CELE_D1054.8 – DeHydrogenases, Short chain, Caenorhabditis elegans

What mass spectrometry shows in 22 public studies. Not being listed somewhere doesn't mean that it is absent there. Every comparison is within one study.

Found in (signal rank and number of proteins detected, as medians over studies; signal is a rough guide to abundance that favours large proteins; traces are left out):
• larva | #1200 of 3300 (1 study)
• whole body | #1500 of 4900 (6 studies, 790 to 2600)
• whole organism | #1600 of 4500 (5 studies, 920 to 2200)
• dauer larva | #1400 of 3100 (1 study)
• whole animal | #1800 of 4700 (4 studies, 1400 to 2400)
• gonad | #1400 of 2500 (1 study)
• intestine | #1400 of 2100 (1 study)
• adult worm | #1400 of 2100 (1 study)
• young adult | #2500 of 5400 (1 study)

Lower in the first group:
• UV-B (60 mJ/cm2, 6 h) vs mock treatment, in whole L1 larvae of Caenorhabditis elegans (wild type N2): 1.7x (n=5)
• day 6 vs day 0, wild type, in insoluble protein aggregates from Caenorhabditis elegans: 3x (n=3)
• tif-1A RNAi vs control RNAi at adult day 12, in whole adult Caenorhabditis elegans worms fed E. coli HT115: 3.7x (n=5)
• ncl-1 RNAi vs control RNAi at adult day 12, in whole adult Caenorhabditis elegans worms fed E. coli HT115: 1.7x (n=5)
• Pseudomonas aeruginosa PA14 infection vs E. coli OP50 in wild-type worms, in whole adult Caenorhabditis elegans wild-type N2 worms: 5.5x (n=5)
• Pseudomonas aeruginosa PA14 infection vs E. coli OP50 in npr-8 mutant worms, in whole adult Caenorhabditis elegans npr-8 mutant worms: quantified only in npr-8 OP50 (n=5)
• 200 µg/mL silica nanoparticles vs water mock control, in whole 4-day-old adult Caenorhabditis elegans EG1285 unc-47p::GFP GABAergic reporter worms: 3.8x (n=6)
• metformin (100 mM) vs untreated, in wild-type worms, in whole wild-type Caenorhabditis elegans worms grown on E. coli: 2.8x (n=3)